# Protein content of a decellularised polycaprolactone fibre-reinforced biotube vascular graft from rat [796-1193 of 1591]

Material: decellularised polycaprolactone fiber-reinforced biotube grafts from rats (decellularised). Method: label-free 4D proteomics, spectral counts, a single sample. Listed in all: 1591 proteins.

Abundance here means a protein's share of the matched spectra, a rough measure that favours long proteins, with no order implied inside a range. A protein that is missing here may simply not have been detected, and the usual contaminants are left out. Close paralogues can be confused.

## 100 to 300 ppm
symbol	protein
Aaas	Aladin WD repeat nucleoporin
AABR07016623.1	Large ribosomal subunit protein eL28
Abcc1	Multidrug resistance-associated protein 1
Abcd3	ATP-binding cassette sub-family D member 3
Abhd12	Lysophosphatidylserine lipase ABHD12
Acaca	Acetyl-CoA carboxylase 1
Acot9	Acyl-CoA thioesterase 9
Adcy7	Adenylate cyclase type 7
Adpgk	ADP-dependent glucokinase
Agpat5	1-acylglycerol-3-phosphate O-acyltransferase 5
Akr1a1	Aldo-keto reductase family 1 member A1
Aldh18a1	Delta-1-pyrroline-5-carboxylate synthase
Aldh3a2	Aldehyde dehydrogenase family 3 member A2
Alg5	Dolichyl-phosphate beta-glucosyltransferase
Alox5ap	Arachidonate 5-lipoxygenase-activating protein
Ap1b1	AP-1 complex subunit beta-1
Ap1g1	AP-1 complex subunit gamma
Ap1m1	AP-1 complex subunit mu-1
Apoo	MICOS complex subunit
Apool	MICOS complex subunit
Aqp1	Aquaporin-1
Arl1	ADP-ribosylation factor-like protein 1
Arsl	Steryl-sulfatase
Atad1	Outer mitochondrial transmembrane helix translocase
Atic	Bifunctional purine biosynthesis protein ATIC
Atp11c	Phospholipid-transporting ATPase
Atp6v1d	V-type proton ATPase subunit D
Atp6v1h	V-type proton ATPase subunit H
Basp1	Brain acid soluble protein 1
Blvra	Biliverdin reductase A
Btf3l4	Transcription factor BTF3
C1qc	Complement C1q subcomponent subunit C
C1qtnf5	Complement C1q tumor necrosis factor-related protein 5
C5ar1	C5a anaphylatoxin chemotactic receptor 1
Cacna2d1	Voltage-dependent calcium channel subunit alpha-2/delta-1
Calr	Calreticulin
Camk2d	Calcium/calmodulin-dependent protein kinase type II subunit delta
Capn1	Calpain-1 catalytic subunit
Capn5	Calpain-5
Capns1	Calpain small subunit 1
Caprin1	Caprin-1
Capza1	F-actin-capping protein subunit alpha-1
Capza2	F-actin-capping protein subunit alpha-2
Cat	Catalase
Cavin3	Caveolae-associated protein 3
Cct4	T-complex protein 1 subunit delta
Cct7	T-complex protein 1 subunit eta
Cd1d	Antigen-presenting glycoprotein CD1d
Cd302	CD302 antigen
Cd68	Cd68 molecule
Cd74	H-2 class II histocompatibility antigen gamma chain
Cdc42	Cell division control protein 42 homolog
Cfb	Complement factor B
Chchd3	Coiled-coil-helix-coiled-coil-helix domain containing 3
Clta	Clathrin light chain A
Clu	Clusterin
Col8a2	Collagen type VIII alpha 2 chain
Colgalt1	procollagen galactosyltransferase
Cox15	COX15 homolog, cytochrome c oxidase assembly protein (Yeast), isoform CRA_a
Cox5a	Cytochrome c oxidase subunit 5A, mitochondrial
Cpne1	Copine-1
Cpox	Oxygen-dependent coproporphyrinogen-III oxidase, mitochondrial
Cpsf6	Cleavage and polyadenylation specificity factor subunit 6
Cs	Citrate synthase, mitochondrial
Csnk2b	Casein kinase II subunit beta
Ctsb	Cathepsin B
Ctsg	Cathepsin G
Ctsk	Cathepsin K
Cxcl12	Stromal cell-derived factor 1
Cyba	Cytochrome b-245 light chain
Cybc1	Cytochrome b-245 chaperone 1
Cyp7b1	25-hydroxycholesterol 7-alpha-hydroxylase
Daglb	Diacylglycerol lipase-beta
Dbn1	Drebrin
Dbt	Dihydrolipoamide acetyltransferase component of pyruvate dehydrogenase complex
Dcakd	Dephospho-CoA kinase domain-containing protein
Ddx21	Nucleolar RNA helicase 2
Ddx6	Probable ATP-dependent RNA helicase DDX6
Dhcr7	7-dehydrocholesterol reductase
Dhrs7	RCG62350
Dhrs7b	Dehydrogenase/reductase SDR family member 7B
Dhx9	ATP-dependent RNA helicase A
Dkc1	H/ACA ribonucleoprotein complex subunit DKC1
Dnaja1	DnaJ homolog subfamily A member 1
Dnm1	Dynamin-1
Dnm1l	Dynamin-1-like protein
Dnpep	Aspartyl aminopeptidase
Dock7	Dedicator of cytokinesis 7
Dpep2	Dipeptidase 2
Drg2	Developmentally regulated GTP binding protein 2
Dync1li1	Cytoplasmic dynein 1 light intermediate chain 1
Ecm2	Extracellular matrix protein 2
Edc4	Enhancer of mRNA-decapping protein 4
Eea1	Early endosome antigen 1
Eef1d	Elongation factor 1-delta
Egfr	Receptor protein-tyrosine kinase
Ehd1	EH domain-containing protein 1
Eif2s2	Eukaryotic translation initiation factor 2 subunit 2
Eif3f	Eukaryotic translation initiation factor 3 subunit F
Eif4g2	Eukaryotic translation initiation factor 4 gamma 2
Elavl1	ELAV-like protein 1
Emb	Embigin
Emc2	ER membrane protein complex subunit 2
Emc7	Endoplasmic reticulum membrane protein complex subunit 7
Emc8	ER membrane protein complex subunit 8
ENSRNOG00000063412	Small nuclear ribonucleoprotein E
ENSRNOG00000070921	SEC24 homolog D, COPII coat complex component
Epb41	Protein 4.1
Ergic1	Endoplasmic reticulum-Golgi intermediate compartment protein
Erp29	Endoplasmic reticulum resident protein 29
Etf1	Eukaryotic peptide chain release factor subunit 1
Etfdh	Electron transfer flavoprotein-ubiquinone oxidoreductase, mitochondrial
Exosc7	Ribosomal RNA-processing protein 42
Farsb	Phenylalanine--tRNA ligase beta subunit
Fcgr3a	Low affinity immunoglobulin gamma Fc region receptor III-A
Fcgrt	IgG receptor FcRn large subunit p51
Fgl2	Fibrinogen-like 2
Fgr	Tyrosine-protein kinase Fgr
Fkbp11	peptidylprolyl isomerase
Fkbp15	peptidylprolyl isomerase
Flii	Protein flightless-1 homolog
Fmnl1	Formin-like 1
Galnt1	Polypeptide N-acetylgalactosaminyltransferase 1
Ganab	Glucosidase II alpha subunit
Gcn1	Stalled ribosome sensor GCN1
Glb1	Beta-galactosidase
Gpaa1	Glycosylphosphatidylinositol anchor attachment 1
Gpi	Glucose-6-phosphate isomerase
Gpnmb	Transmembrane glycoprotein NMB
Gpx4	Phospholipid hydroperoxide glutathione peroxidase
Gpx8	Glutathione peroxidase
Grn	Progranulin
Gtpbp4	GTP-binding protein 4
H2az1	Histone H2A.Z
Hacd3	Very-long-chain (3R)-3-hydroxyacyl-CoA dehydratase
Hcfc1	Host cell factor 1
Hdac1	Histone deacetylase 1
Heatr1	HEAT repeat-containing protein 1
Hmgb1	High mobility group protein B1
Hnrnpa0	Heterogeneous nuclear ribonucleoprotein A0
Hnrnpab	Heterogeneous nuclear ribonucleoprotein A/B
Hnrnpl	Heterogeneous nuclear ribonucleoprotein L
Hnrnpr	Heterogeneous nuclear ribonucleoprotein Q
Hp1bp3	Heterochromatin protein 1-binding protein 3
Hspa1b	Heat shock 70 kDa protein 1B
Hspa9	Stress-70 protein, mitochondrial
Hspe1	10 kDa heat shock protein, mitochondrial
Htra1	Serine protease HTRA1
Idh3g	Isocitrate dehydrogenase [NAD] subunit gamma 1, mitochondrial
Ifi47	Interferon gamma inducible protein, isoform CRA_a
Igfbp7	Insulin-like growth factor binding protein 7
Igsf10	Immunoglobulin superfamily member 10
Impdh2	Inosine-5'-monophosphate dehydrogenase 2
Inf2	Inverted formin 2
Inpp5a	Inositol polyphosphate-5-phosphatase A
Ipo9	Importin 9
Irgm	Immunity-related GTPase family M protein
Itgal	Integrin subunit alpha L
Itih2	Inter-alpha-trypsin inhibitor heavy chain 2
Itpr3	Inositol 1,4,5-trisphosphate-gated calcium channel ITPR3
Khsrp	Far upstream element-binding protein 2
Kpna4	Karyopherin subunit alpha 4
Kras	GTPase KRas
Ktn1	Kinectin 1
Lactb	Serine beta-lactamase-like protein LACTB, mitochondrial
Lancl1	Glutathione S-transferase LANCL1
Lasp1	LIM and SH3 domain protein 1
Lemd2	LEM domain nuclear envelope protein 2
Lima1	LIM domain and actin-binding protein 1
Lipa	Lysosomal acid lipase/cholesteryl ester hydrolase
LOC120094610	Derlin
LOC314251	Spectrin beta chain
Loxl1	protein-lysine 6-oxidase
Lpcat2	Lysophosphatidylcholine acyltransferase 2
Lrrn4cl	RCG47983, isoform CRA_a
Luc7l2	RNA-binding protein Luc7-like
Magt1	Dolichyl-diphosphooligosaccharide--protein glycosyltransferase subunit MAGT1
Man2b1	Alpha-mannosidase
Maob	Amine oxidase [flavin-containing] B
Map4	Microtubule-associated protein 4
Mapk14	Mitogen-activated protein kinase 14
Mapk3	Mitogen-activated protein kinase 3
Marchf5	E3 ubiquitin-protein ligase MARCHF5
Marcks	Myristoylated alanine-rich C-kinase substrate
Matk	Megakaryocyte-associated tyrosine-protein kinase
Mcu	Calcium uniporter protein
Mgat1	Alpha-1,3-mannosyl-glycoprotein 2-beta-N-acetylglucosaminyltransferase
Mgst1	Microsomal glutathione S-transferase 1
Mgst2	Microsomal glutathione S-transferase 2
Mme	Neprilysin
Mmp2	72 kDa type IV collagenase
Mpeg1	Macrophage-expressed gene 1 protein
Mpp1	55 kDa erythrocyte membrane protein
Mpz	Myelin protein P0
Mt-nd1	NADH-ubiquinone oxidoreductase chain 1
Mt-nd4	NADH-ubiquinone oxidoreductase chain 4
Mt-nd5	NADH-ubiquinone oxidoreductase chain 5
Mta2	Metastasis-associated gene family, member 2
Mtdh	Protein LYRIC
Mtor	Serine/threonine-protein kinase mTOR
Myl1	Myosin light chain 1/3, skeletal muscle isoform
Myo9b	Unconventional myosin-IXb
Myom1	Myomesin-1
Nars1	Asparagine--tRNA ligase, cytoplasmic
Nbas	NBAS subunit of NRZ tethering complex
Ncf1	Neutrophil cytosolic factor 1
Nckap1	Nck-associated protein 1
Ncln	BOS complex subunit NCLN
Ncstn	Nicastrin
Ndufa12	NADH dehydrogenase [ubiquinone] 1 alpha subcomplex subunit 12
Ndufa5	NADH dehydrogenase [ubiquinone] 1 alpha subcomplex subunit 5
Ndufa8	NADH dehydrogenase [ubiquinone] 1 alpha subcomplex subunit 8
Ndufb5	NADH dehydrogenase [ubiquinone] 1 beta subcomplex subunit 5, mitochondrial
Ndufb6	NADH dehydrogenase [ubiquinone] 1 beta subcomplex subunit 6
Ndufb9	NADH dehydrogenase [ubiquinone] 1 beta subcomplex subunit 9
Ndufc2	NADH dehydrogenase [ubiquinone] 1 subunit C2
Ndufs8	NADH dehydrogenase [ubiquinone] iron-sulfur protein 8, mitochondrial
Nfkb2	Nuclear factor NF-kappa-B p100 subunit
Niban2	Protein Niban 2
Nmes1	Normal mucosa of esophagus-specific gene 1 protein
Nmnat1	Nicotinamide-nucleotide adenylyltransferase
Nomo1	Nodal modulator 1
Nop58	Nucleolar protein 58
Npc1	NPC intracellular cholesterol transporter 1
Npm1	Nucleophosmin
Nptn	Neuroplastin
Oas1a	2'-5'-oligoadenylate synthase 1A
Olr1	Oxidized low-density lipoprotein receptor 1
P20767	Ig lambda-2 chain C region
Pa2g4	Proliferation-associated protein 2G4
Pacsin2	Protein kinase C and casein kinase substrate in neurons 2 protein
Palld	Palladin
Parp3	Poly [ADP-ribose] polymerase
Parp4	Poly [ADP-ribose] polymerase
Pc	Pyruvate carboxylase, mitochondrial
Pcyox1	Prenylcysteine oxidase 1
Pdcd6	Programmed cell death protein 6
Pdgfrb	Platelet-derived growth factor receptor beta
Pdha1	Pyruvate dehydrogenase E1 component subunit alpha, somatic form, mitochondrial
Pecam1	Platelet endothelial cell adhesion molecule
Pgap1	GPI inositol-deacylase
Pgrmc2	Membrane-associated progesterone receptor component 2
Pi16	Peptidase inhibitor 16
Picalm	Phosphatidylinositol-binding clathrin assembly protein
Pigt	Phosphatidylinositol glycan anchor biosynthesis, class T
Pip4p1	Type 1 phosphatidylinositol 4,5-bisphosphate 4-phosphatase
Plpp3	Phospholipid phosphatase 3
Plscr3	Phospholipid scramblase 3
Polr2a	DNA-directed RNA polymerase subunit
Ppp1ca	Serine/threonine-protein phosphatase PP1-alpha catalytic subunit
Ppp2r1a	Protein phosphatase 2 scaffold subunit A alpha
Prg3	Proteoglycan 3 (Predicted)
Psma7	Proteasome subunit alpha type-7
Psmc2	26S proteasome regulatory subunit 7
Psmc4	26S proteasome regulatory subunit 6B
Psmc5	26S proteasome regulatory subunit 8
Psmd5	26S proteasome non-ATPase regulatory subunit 5
Psmd6	26S proteasome non-ATPase regulatory subunit 6
Psmd7	Proteasome 26S subunit, non-ATPase 7
Ptdss1	Phosphatidylserine synthase 1
Ptdss2	Phosphatidylserine synthase 2
Ptgis	Prostacyclin synthase
Ptpn6	Tyrosine-protein phosphatase non-receptor type 6
Ptpre	Receptor-type tyrosine-protein phosphatase epsilon
Pura	Transcriptional activator protein Pur-alpha
Purb	Transcriptional regulator protein Pur-beta
Pygb	Glycogen phosphorylase, brain form
Rab10	Ras-related protein Rab-10
Rab13	Ras-related protein Rab-13
Rab18	Ras-related protein Rab-18
Rab1A	Ras-related protein Rab-1A
Rab22a	RAB22A, member RAS oncogene family (Predicted), isoform CRA_b
Rab32	Ras-related protein Rab
Rab35	Ras-related protein Rab-35
Rab6a	Ras-related protein Rab-6A
Rasa3	Ras GTPase-activating protein 3
Rcc1	Regulator of chromosome condensation 1
rCG_36369	RCG36369, isoform CRA_b
rCG_38845	NADH dehydrogenase [ubiquinone] 1 alpha subcomplex subunit 13
rCG_45963	Antithrombin-III
rCG_53736	Latent-transforming growth factor beta-binding protein 4
rCG_63207	Large ribosomal subunit protein eL22
Rdx	Radixin
Retsat	All-trans-retinol 13,14-reductase
Rftn1	Raftlin lipid raft linker 1
RGD1560732_predicted	LIM and senescent cell antigen-like-containing domain protein
Rmc1	Regulator of MON1-CCZ1 complex
Rnps1	RNA-binding protein with serine-rich domain 1
Rock2	Rho-associated protein kinase 2
Rpl19	Large ribosomal subunit protein eL19
Rpl21l2	60S ribosomal protein L21
Rpl27	Large ribosomal subunit protein eL27
Rpl35	Large ribosomal subunit protein uL29
Rpl38	Large ribosomal subunit protein eL38
Rpl9	Large ribosomal subunit protein uL6
Rps5	Small ribosomal subunit protein uS7
RT1-Da	RT1-Da
Rufy1	RUN and FYVE domain-containing protein 1
Rusf1	RUS family member 1
S100a4	Protein S100-A4
Sbds	Ribosome maturation protein SBDS
Scamp1	Secretory carrier-associated membrane protein 1
Scamp2	Secretory carrier-associated membrane protein
Sec11a	Signal peptidase complex catalytic subunit SEC11A
Sec23b	Protein transport protein SEC23
Sec23ip	SEC23-interacting protein
Sec61b	Protein transport protein Sec61 subunit beta
Sec62	Translocation protein SEC62
Sec63	SEC63 homolog, protein translocation regulator
Selenot	Thioredoxin reductase-like selenoprotein T
Serpina1	Alpha-1-antiproteinase
Serpina3l	Serine protease inhibitor A3L
Serpina4	Serpin family A member 4
Serpinb6a	Serpin B6
Serping1	Plasma protease C1 inhibitor
Sf3a3	Splicing factor 3a, subunit 3
Sidt2	SID1 transmembrane family member 2
Sirpa	Tyrosine-protein phosphatase non-receptor type substrate 1
Slc25a13	Electrogenic aspartate/glutamate antiporter SLC25A13, mitochondrial
Slc29a3	Equilibrative nucleoside transporter 3
Slc2a1	Solute carrier family 2, facilitated glucose transporter member 1
Slc35b2	Adenosine 3'-phospho 5'-phosphosulfate transporter 1
Slc39a14	Metal cation symporter ZIP14
Slc44a1	Choline transporter-like protein 1
Slc44a2	Choline transporter-like protein 2
Slc66a3	Solute carrier family 66 member 3
Slc7a2	Cationic amino acid transporter 2
Slfn5	Schlafen family member 5
Slit3	Slit homolog 3 protein
Smarcc2	SWI/SNF related, matrix associated, actin dependent regulator of chromatin, subfamily c, member 2
Smpd2	Sphingomyelin phosphodiesterase 2
Snrnp40	U5 small nuclear ribonucleoprotein 40 kDa protein
Snrpb	Small nuclear ribonucleoprotein-associated protein B
Snrpd1	Small nuclear ribonucleoprotein Sm D1
Snrpd2	snRNP core protein D2
Snrpd3	Small nuclear ribonucleoprotein Sm D3
Sntb2	Beta-2-syntrophin
Snx1	Sorting nexin-1
Snx3	Sorting nexin-3
Snx9	Sorting nexin 9
Sod2	Superoxide dismutase [Mn], mitochondrial
Sorbs2	Sorbin and SH3 domain-containing protein 2
Sparc	SPARC
Sptlc2	Serine palmitoyltransferase 2
Srpra	Signal recognition particle receptor subunit alpha
Srpx2	Sushi repeat-containing protein SRPX2
Srsf2	Serine/arginine-rich splicing factor 2
Srsf6	Serine/arginine-rich splicing factor 6
Srsf7	Serine/arginine-rich splicing factor 7
Ssr3	Translocon-associated protein subunit gamma
Stat2	Signal transducer and activator of transcription
Stx8	Syntaxin-8
Suclg1	Succinate--CoA ligase [ADP/GDP-forming] subunit alpha, mitochondrial
Susd2	Sushi domain containing 2
Sypl	Synaptophysin-like protein, isoform CRA_b
Taok3	Serine/threonine-protein kinase TAO3
TAP2C	Antigen peptide transporter 2
Tapbp	TAP binding protein
Tapbpl	Tapasin-related protein
Tbl2	Transducin beta-like protein 2
Tbxas1	Thromboxane-A synthase
Tecr	Very-long-chain enoyl-CoA reductase
Tfrc	Transferrin receptor protein 1
Them6	Protein THEM6
Timm50	Mitochondrial import inner membrane translocase subunit TIM50
Tlr2	Toll-like receptor 2
Tm9sf1	Transmembrane 9 superfamily member 1
Tmco1	Calcium load-activated calcium channel
Tmem165	Putative divalent cation/proton antiporter TMEM165
Tmem176b	Transmembrane protein 176B
Tmem65	RGD1563224 protein
Tmt1a	Thiol methyltransferase 1A
Tomm22	Mitochondrial import receptor subunit TOM22 homolog
Tomm40	Mitochondrial import receptor subunit TOM40 homolog
Tpp1	Tripeptidyl-peptidase 1
Tpr	Nucleoprotein TPR
Tprg1l	Tumor protein p63-regulated gene 1-like protein
Trappc11	Trafficking protein particle complex subunit 11
Trim25	E3 ubiquitin/ISG15 ligase TRIM25
Trim72	Tripartite motif-containing protein 72
Tubb2a	Tubulin beta-2A chain
Uba1	Ubiquitin-like modifier-activating enzyme 1
Ube2n	Ubiquitin-conjugating enzyme E2 N
Ugp2	UTP--glucose-1-phosphate uridylyltransferase
Uqcr10	Complex III subunit 9
Uqcrb	Cytochrome b-c1 complex subunit 7
Uqcrc2	Cytochrome b-c1 complex subunit 2, mitochondrial
Uqcrfs1	Cytochrome b-c1 complex subunit Rieske, mitochondrial
Uqcrh	Cytochrome b-c1 complex subunit 6, mitochondrial
Vamp3	Vesicle-associated membrane protein 3
Vars1	Valine--tRNA ligase
Vps26a	Vacuolar protein sorting-associated protein 26A
Vps26b	Similar to Vacuolar protein sorting 26 homolog (VPS26 protein homolog), isoform CRA_a
Vps29	Vacuolar protein sorting-associated protein 29
Vtn	Aa1018
Vwa1	von Willebrand factor A domain-containing protein 1
Ywhab	14-3-3 protein beta/alpha
Ywhaq	14-3-3 protein theta